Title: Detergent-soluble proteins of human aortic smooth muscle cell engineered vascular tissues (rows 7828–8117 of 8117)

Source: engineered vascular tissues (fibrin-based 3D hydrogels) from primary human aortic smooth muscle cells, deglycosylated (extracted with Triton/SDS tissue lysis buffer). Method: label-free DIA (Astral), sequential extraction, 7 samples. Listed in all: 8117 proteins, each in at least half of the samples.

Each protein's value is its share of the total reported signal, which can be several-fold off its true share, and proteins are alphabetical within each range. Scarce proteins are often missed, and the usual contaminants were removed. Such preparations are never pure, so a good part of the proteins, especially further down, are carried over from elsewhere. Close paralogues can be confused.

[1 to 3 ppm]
Alpha-2-macroglobulin-like protein 1 (A2ML1) [A8K2U0]; Activin receptor type-2A (ACVR2A) [P27037]; Activin receptor type-1-like (ACVRL1) [P37023]; Disintegrin and metalloproteinase domain-containing protein 33 (ADAM33) [Q9BZ11]; A disintegrin and metalloproteinase with thrombospondin motifs 15 (ADAMTS15) [Q8TE58]; Kynurenine formamidase (AFMID) [Q63HM1]; AMMECR1-like protein (AMMECR1L) [Q6DCA0]; Angiopoietin-1 (ANGPT1) [Q15389]; Ankyrin repeat domain-containing protein 11 (ANKRD11) [Q6UB99]; Ankyrin repeat and SAM domain-containing protein 3 (ANKS3) [Q6ZW76]; Ankyrin repeat and SAM domain-containing protein 6 (ANKS6) [Q68DC2]; Aldehyde oxidase (AOX1) [Q06278]; AT-rich interactive domain-containing protein 3A (ARID3A) [Q99856]; Armadillo repeat-containing X-linked protein 4 (ARMCX4) [Q5H9R4].
Basic helix-loop-helix ARNT-like protein 1 (BMAL1) [O00327]; BTB/POZ domain-containing protein 9 (BTBD9) [A4IFG2]; Caspase recruitment domain-containing protein 8 (CARD8) [Q9Y2G2]; Centrosomal protein CCDC61 (CCDC61) [Q9Y6R9]; Serine-rich coiled-coil domain-containing protein 2 (CCSER2) [Q9H7U1]; Cell cycle exit and neuronal differentiation protein 1 (CEND1) [Q8N111]; Centrosome-associated protein 350 (CEP350) [Q5VT06]; Chromodomain-helicase-DNA-binding protein 6 (CHD6) [Q8TD26]; Creatine kinase S-type, mitochondrial (CKMT2) [P17540]; CLK4-associating serine/arginine rich protein (CLASRP) [Q8N2M8]; Chloride intracellular channel protein 3 (CLIC3) [O95833]; Carboxypeptidase N catalytic chain (CPN1) [P15169]; EF-hand calcium-binding domain-containing protein 4B (CRACR2A) [Q9BSW2]; Pre-mRNA-splicing factor CWC25 homolog (CWC25) [Q9NXE8].
Death-associated protein kinase 1 (DAPK1) [P53355]; DCN1-like protein 4 (DCUN1D4) [Q92564]; Disks large homolog 4 (DLG4) [P78352]; Dynein axonemal heavy chain 6 (DNAH6) [Q9C0G6]; Dual specificity protein phosphatase 14 (DUSP14) [O95147]; Transcription factor E2F3 (E2F3) [O00716]; EF-hand domain-containing protein 1 (EFHC1) [Q5JVL4]; Glutamyl aminopeptidase (ENPEP) [Q07075]; E1A-binding protein p400 (EP400) [Q96L91]; Enhancer of polycomb homolog 1 (EPC1) [Q9H2F5]; Enhancer of polycomb homolog 2 (EPC2) [Q52LR7]; DNA excision repair protein ERCC-6-like (ERCC6L) [Q2NKX8]; Histone-lysine N-methyltransferase EZH1 (EZH1) [A7E2Z2]; Protein FAM13A (FAM13A) [O94988].
Protein FAM171B (FAM171B) [Q6P995]; Protein fem-1 homolog B (FEM1B) [Q9UK73]; FLYWCH-type zinc finger-containing protein 1 (FLYWCH1) [Q4VC44]; Forkhead box protein J2 (FOXJ2) [Q9P0K8]; Guanine nucleotide-binding protein subunit beta-5 (GNB5) [O14775]; GON-4-like protein (GON4L) [Q3T8J9]; Histone H3-7 (H3-7) [Q5TEC6]; HAUS augmin-like complex subunit 2 (HAUS2) [Q9NVX0]; Hexosaminidase D (HEXD) [Q8WVB3]; BLOC-3 complex member HPS1 (HPS1) [Q92902]; Alpha-internexin (INA) [Q16352]; Inositol-trisphosphate 3-kinase B (ITPKB) [P27987]; Lysine-specific demethylase 2B (KDM2B) [Q8NHM5]; Lysine-specific demethylase 6A (KDM6A) [O15550].
Kinesin-like protein KIF23 (KIF23) [Q02241]; Histone-lysine N-methyltransferase 2B (KMT2B) [Q9UMN6]; Histone-lysine N-methyltransferase 2C (KMT2C) [Q8NEZ4]; Importin subunit alpha-6 (KPNA5) [O15131]; Putative keratin-87 protein (KRT87P) [A6NCN2]; LINE-1 retrotransposable element ORF1 protein (L1RE1) [Q9UN81]; Lethal(3)malignant brain tumor-like protein 2 (L3MBTL2) [Q969R5]; LIM domain kinase 2 (LIMK2) [P53671]; Protein lin-54 homolog (LIN54) [Q6MZP7]; Leucine-rich repeat-containing protein 42 (LRRC42) [Q9Y546]; Limbic system-associated membrane protein (LSAMP) [Q13449]; Membrane-associated guanylate kinase, WW and PDZ domain-containing protein 3 (MAGI3) [Q5TCQ9]; Methyl-CpG-binding domain protein 3 (MBD3) [O95983]; Histone-lysine N-methyltransferase MECOM (MECOM) [Q03112].
Meteorin-like protein (METRNL) [Q641Q3]; RNA-binding E3 ubiquitin-protein ligase MEX3C (MEX3C) [Q5U5Q3]; Proliferation marker protein Ki-67 (MKI67) [P46013]; MAGUK p55 subfamily member 2 (MPP2) [Q14168]; Large ribosomal subunit protein uL30m (MRPL30) [Q8TCC3]; E3 ubiquitin-protein ligase MSL2 (MSL2) [Q9HCI7]; Deubiquitinase MYSM1 (MYSM1) [Q5VVJ2]; Beta-soluble NSF attachment protein (NAPB) [P81126]; Nuclear prelamin A recognition factor (NARF) [Q9UHQ1]; Next to BRCA1 gene 1 protein (NBR1) [Q14596]; NFATC2-interacting protein (NFATC2IP) [Q8NCF5]; Nuclear factor interleukin-3-regulated protein (NFIL3) [Q16649]; Neuroligin-4, Y-linked (NLGN4Y) [Q8NFZ3]; RNA-binding protein Nova-2 (NOVA2) [Q9UNW9].
Kinetochore protein Nuf2 (NUF2) [Q9BZD4]; Oxysterol-binding protein-related protein 7 (OSBPL7) [Q9BZF2]; Inactive ubiquitin thioesterase OTULINL (OTULINL) [Q9NUU6]; Partitioning defective 3 homolog B (PARD3B) [Q8TEW8]; Partitioning defective 6 homolog gamma (PARD6G) [Q9BYG4]; Poly [ADP-ribose] polymerase 2 (PARP2) [Q9UGN5]; Programmed cell death protein 7 (PDCD7) [Q8N8D1]; Polyhomeotic-like protein 3 (PHC3) [Q8NDX5]; Sesquipedalian-1 (PHETA1) [Q8N4B1]; Homeobox protein PKNOX1 (PKNOX1) [P55347]; Pleckstrin homology domain-containing family O member 1 (PLEKHO1) [Q53GL0]; DNA polymerase epsilon subunit 4 (POLE4) [A6QQ14]; PRELI domain-containing protein 1, mitochondrial (PRELID1) [Q32KN9]; Protein arginine N-methyltransferase 2 (PRMT2) [P55345].
Receptor-type tyrosine-protein phosphatase delta (PTPRD) [P23468]; Receptor-type tyrosine-protein phosphatase epsilon (PTPRE) [P23469]; Ras and Rab interactor 2 (RIN2) [Q8WYP3]; Ribosomal oxygenase 2 (RIOX2) [Q8IUF8]; RING finger protein 145 (RNF145) [Q96MT1]; Retrotransposon Gag-like protein 8B (RTL8B) [Q17RB0]; SANT and BTB domain regulator of class switch recombination (SANBR) [Q6NSI8]; Sentrin-specific protease 7 (SENP7) [Q9BQF6]; Serine/threonine-protein kinase Sgk3 (SGK3) [Q96BR1]; Antileukoproteinase (SLPI) [P03973]; Spermine oxidase (SMOX) [Q9NWM0]; Protein sprouty homolog 1 (SPRY1) [A5D992]; Serine/threonine-protein kinase 26 (STK26) [Q9P289]; Synaptopodin-2 (SYNPO2) [Q9UMS6].
Transcriptional adapter 1 (TADA1) [Q96BN2]; Tudor and KH domain-containing protein (TDRKH) [Q9Y2W6]; TIR domain-containing adapter molecule 1 (TICAM1) [Q8IUC6]; E3 ubiquitin-protein ligase TRIM13 (TRIM13) [O60858]; E3 ubiquitin-protein ligase TRIM34 (TRIM34) [Q9BYJ4]; E3 ubiquitin-protein ligase TRIM41 (TRIM41) [Q8WV44]; tRNA (uracil-5-)-methyltransferase homolog B (TRMT2B) [Q96GJ1]; Testis-specific Y-encoded-like protein 2 (TSPYL2) [Q9H2G4]; Tetratricopeptide repeat protein 14 (TTC14) [Q96N46]; Transcription termination factor 1 (TTF1) [Q15361]; Transcription termination factor 2 (TTF2) [Q9UNY4]; Tubby protein homolog (TUB) [P50607]; Twist-related protein 1 (TWIST1) [Q15672]; WD repeat-containing protein 25 (WDR25) [Q64LD2].
WD repeat and SOCS box-containing protein 2 (WSB2) [Q9NYS7]; YEATS domain-containing protein 2 (YEATS2) [Q9ULM3]; Transcriptional regulator Kaiso (ZBTB33) [Q86T24]; Zinc finger and BTB domain-containing protein 40 (ZBTB40) [Q9NUA8]; Zinc finger and BTB domain-containing protein 43 (ZBTB43) [O43298]; Zinc finger CCCH domain-containing protein 8 (ZC3H8) [Q8N5P1]; Zinc finger protein 22 (ZNF22) [P17026]; Zinc finger protein 532 (ZNF532) [Q9HCE3]; Zinc finger protein 564 (ZNF564) [Q8TBZ8]; Zinc finger protein 608 (ZNF608) [Q9ULD9]; Zinc finger protein 687 (ZNF687) [Q8N1G0].

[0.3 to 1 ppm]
Phospholipid-transporting ATPase ABCA3 (ABCA3) [Q99758]; Actin-binding LIM protein 1 (ABLIM1) [O14639]; A disintegrin and metalloproteinase with thrombospondin motifs 6 (ADAMTS6) [Q9UKP5]; Zinc finger protein AEBP2 (AEBP2) [A4FV57]; Jouberin (AHI1) [Q8N157]; Angiopoietin-related protein 6 (ANGPTL6) [Q8NI99]; Ankyrin repeat domain-containing protein 12 (ANKRD12) [Q6UB98]; Arginase-2, mitochondrial (ARG2) [P78540]; Histone-lysine N-methyltransferase ASH1L (ASH1L) [Q9NR48]; Cyclic AMP-dependent transcription factor ATF-3 (ATF3) [P18847]; Serine/threonine-protein kinase ATR (ATR) [Q13535]; Ataxin-7 (ATXN7) [O15265]; Bone morphogenetic protein 6 (BMP6) [P22004]; BPI fold-containing family A member 1 (BPIFA1) [Q9NP55]; Breast cancer metastasis-suppressor 1 (BRMS1) [Q9HCU9]; Cell adhesion molecule 1 (CADM1) [Q9BY67]; CCN family member 4 (CCN4) [O95388]; Centrosomal protein of 128 kDa (CEP128) [Q6ZU80]; Centrosome-associated protein CEP250 (CEP250) [Q9BV73]; Centrosomal protein of 85 kDa (CEP85) [Q6P2H3]; CASP8 and FADD-like apoptosis regulator (CFLAR) [O15519]; Chitinase-3-like protein 1 (CHI3L1) [P36222]; C-type lectin domain family 14 member A (CLEC14A) [Q86T13]; Centrobin (CNTROB) [Q8N137]; Collagen alpha-6(VI) chain (COL6A6) [A6NMZ7]; Coxsackievirus and adenovirus receptor (CXADR) [P78310]; DALR anticodon-binding domain-containing protein 3 (DALRD3) [Q5D0E6]; Serine/threonine-protein kinase DCLK2 (DCLK2) [Q8N568]; Probable ATP-dependent RNA helicase DDX43 (DDX43) [Q9NXZ2]; Protein diaphanous homolog 3 (DIAPH3) [Q9NSV4].
Disks large-associated protein 5 (DLGAP5) [Q15398]; Myotonin-protein kinase (DMPK) [Q09013]; Auxilin (DNAJC6) [O75061]; Cytoplasmic dynein 1 intermediate chain 1 (DYNC1I1) [O14576]; Extracellular matrix protein 2 (ECM2) [O94769]; Endonuclease/exonuclease/phosphatase family domain-containing protein 1 (EEPD1) [Q7L9B9]; Early growth response protein 1 (EGR1) [P18146]; Endomucin (EMCN) [Q9ULC0]; Glutamate-rich protein 1 (ERICH1) [Q86X53]; Endothelial cell-selective adhesion molecule (ESAM) [Q96AP7]; Steroid hormone receptor ERR1 (ESRRA) [P11474]; Histone-lysine N-methyltransferase EZH2 (EZH2) [Q15910]; Protein FAM110B (FAM110B) [Q8TC76]; F-box/LRR-repeat protein 17 (FBXL17) [Q9UF56]; F-box only protein 6 (FBXO6) [Q9NRD1]; Friend leukemia integration 1 transcription factor (FLI1) [Q01543]; Formin-2 (FMN2) [Q9NZ56]; Forkhead box protein O1 (FOXO1) [Q12778]; GATA zinc finger domain-containing protein 1 (GATAD1) [Q8WUU5]; G patch domain-containing protein 4 (GPATCH4) [Q5T3I0]; High mobility group nucleosome-binding domain-containing protein 3 (HMGN3) [Q15651]; Inhibitor of nuclear factor kappa-B kinase subunit epsilon (IKBKE) [Q14164]; Inhibitor of growth protein 1 (ING1) [Q9UK53]; Inositol-trisphosphate 3-kinase A (ITPKA) [P23677]; Histone acetyltransferase KAT5 (KAT5) [Q92993]; Voltage-gated potassium channel subunit beta-1 (KCNAB1) [Q14722]; Kinesin-like protein KIF20A (KIF20A) [O95235]; Kinesin-like protein KIF26B (KIF26B) [Q2KJY2]; Kinesin-like protein KIF2C (KIF2C) [Q99661]; Kelch-like protein 13 (KLHL13) [A6QQY2].
Histone-lysine N-methyltransferase 2D (KMT2D) [O14686]; tRNA wybutosine-synthesizing protein 4 (LCMT2) [O60294]; Plastin-2 (LCP1) [P13796]; Leptin receptor (LEPR) [P48357]; Lipoyl amidotransferase LIPT1, mitochondrial (LIPT1) [Q9Y234]; Mitotic spindle assembly checkpoint protein MAD2B (MAD2L2) [Q2KIP7]; Mitogen-activated protein kinase 11 (MAPK11) [Q15759]; Germinal-center associated nuclear protein (MCM3AP) [O60318]; Hepatocyte growth factor receptor (MET) [P08581]; Myeloperoxidase (MPO) [P05164]; rRNA methyltransferase 2, mitochondrial (MRM2) [Q9UI43]; NEDD4-binding protein 2 (N4BP2) [Q86UW6]; NEDD4-binding protein 2-like 2 (N4BP2L2) [Q92802]; Necdin (NDN) [Q99608]; Nuclear factor related to kappa-B-binding protein (NFRKB) [Q6P4R8]; Neuromedin-B (NMB) [P08949]; Nephrocystin-1 (NPHP1) [O15259]; 2'-5'-oligoadenylate synthase-like protein (OASL) [Q15646]; 2-oxoglutarate and iron-dependent oxygenase domain-containing protein 2 (OGFOD2) [Q6N063]; Polycomb group RING finger protein 1 (PCGF1) [Q9BSM1]; Polycomb group RING finger protein 3 (PCGF3) [Q2KJ29]; Polycomb group RING finger protein 6 (PCGF6) [Q9BYE7]; PH domain leucine-rich repeat-containing protein phosphatase 1 (PHLPP1) [O60346]; 1-phosphatidylinositol 4,5-bisphosphate phosphodiesterase delta-4 (PLCD4) [Q9BRC7]; Inactive phospholipase C-like protein 2 (PLCL2) [Q9UPR0]; Podocan-like protein 1 (PODNL1) [Q6PEZ8]; DNA polymerase kappa (POLK) [Q9UBT6]; Protein phosphatase 1 regulatory subunit 35 (PPP1R35) [A6QPM6]; PR domain zinc finger protein 15 (PRDM15) [P57071]; Peroxiredoxin-like 2C (PRXL2C) [Q7RTV5].
Pregnancy-specific beta-1-glycoprotein 4 (PSG4) [Q00888]; Prostate tumor-overexpressed gene 1 protein homolog (PTOV1) [A4IFC9]; Leydig cell tumor 10 kDa protein homolog (Q148I0); Glutamine and serine-rich protein 1 (QSER1) [Q2KHR3]; Cell cycle checkpoint control protein RAD9A (RAD9A) [Q99638]; Ras association domain-containing protein 2 (RASSF2) [P50749]; RNA-binding protein 45 (RBM45) [Q8IUH3]; DNA-binding protein REPIN1 (REPIN1) [Q9BWE0]; RNA exonuclease 1 homolog (REXO1) [Q8N1G1]; AP-4 complex accessory subunit RUSC2 (RUSC2) [Q8N2Y8]; Semaphorin-3D (SEMA3D) [O95025]; Sentrin-specific protease 1 (SENP1) [Q9P0U3]; Protein Z-dependent protease inhibitor (SERPINA10) [Q9UK55]; Protein Shroom1 (SHROOM1) [Q2M3G4]; Ski-like protein (SKIL) [P12757]; Solute carrier family 22 member 4 (SLC22A4) [Q9H015]; Solute carrier family 25 member 44 (SLC25A44) [Q96H78]; Sodium-dependent neutral amino acid transporter B(0)AT2 (SLC6A15) [Q9H2J7]; Mothers against decapentaplegic homolog 6 (SMAD6) [O43541]; snRNA-activating protein complex subunit 1 (SNAPC1) [Q16533]; U11/U12 small nuclear ribonucleoprotein 35 kDa protein (SNRNP35) [Q16560]; U11/U12 small nuclear ribonucleoprotein 48 kDa protein (SNRNP48) [Q6IEG0]; Son of sevenless homolog 2 (SOS2) [Q07890]; Sclerostin (SOST) [Q9BQB4]; Protein SPT2 homolog (SPTY2D1) [Q68D10]; Protein phosphatase Slingshot homolog 2 (SSH2) [Q76I76]; Metalloreductase STEAP4 (STEAP4) [Q687X5]; Polycomb protein SUZ12 (SUZ12) [Q15022]; Transcription initiation factor TFIID subunit 2 (TAF2) [Q6P1X5]; Transcription factor Dp-2 (TFDP2) [Q14188].
TCF3 fusion partner (TFPT) [P0C1Z6]; Transmembrane protein 39B (TMEM39B) [Q17QW2]; Thiol S-methyltransferase TMT1B (TMT1B) [Q6UX53]; BTB/POZ domain-containing adapter for CUL3-mediated RhoA degradation protein 2 (TNFAIP1) [Q13829]; Tumor necrosis factor ligand superfamily member 10 (TNFSF10) [P50591]; Cellular tumor antigen p53 (TP53) [P04637]; Targeting protein for Xklp2 (TPX2) [Q9ULW0]; Ubiquitin carboxyl-terminal hydrolase 36 (USP36) [Q9P275]; Ubiquitin carboxyl-terminal hydrolase 53 (USP53) [Q70EK8]; Ubiquitin carboxyl-terminal hydrolase 9Y (USP9Y) [O00507]; WD repeat domain-containing protein 83 (WDR83) [Q9BRX9]; Wilms tumor protein 1-interacting protein (WTIP) [A6NIX2]; XIAP-associated factor 1 (XAF1) [Q6GPH4]; Protein YAE1 homolog (YAE1) [Q9NRH1]; Zinc finger and BTB domain-containing protein 1 (ZBTB1) [Q9Y2K1]; Zinc finger protein with KRAB and SCAN domains 8 (ZKSCAN8) [Q15776]; Zinc finger matrin-type protein 5 (ZMAT5) [Q9UDW3]; Zinc finger protein 253 (ZNF253) [O75346]; Zinc finger protein 280C (ZNF280C) [Q8ND82]; Zinc finger protein 574 (ZNF574) [Q6ZN55]; Zinc finger protein 592 (ZNF592) [Q92610]; Zinc finger protein 646 (ZNF646) [O15015]; Zinc finger protein 654 (ZNF654) [Q8IZM8]; Zinc finger protein 672 (ZNF672) [Q499Z4]; Zinc finger protein 771 (ZNF771) [Q7L3S4].

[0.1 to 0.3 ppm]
F-box/WD repeat-containing protein 7 (FBXW7) [F1MNN4]; 17-beta-hydroxysteroid dehydrogenase type 2 (HSD17B2) [P37059]; Lysine-rich coiled-coil protein 1 (KRCC1) [Q9NPI7]; Nucleotide triphosphate diphosphatase NUDT15 (NUDT15) [Q9NV35]; Pleckstrin homology domain-containing family H member 2 (PLEKHH2) [Q8IVE3]; SIN3-HDAC complex-associated factor (SINHCAF) [Q9NP50]; Zinc finger protein OZF (ZNF146) [Q15072]; Zinc finger protein 616 (ZNF616) [Q08AN1].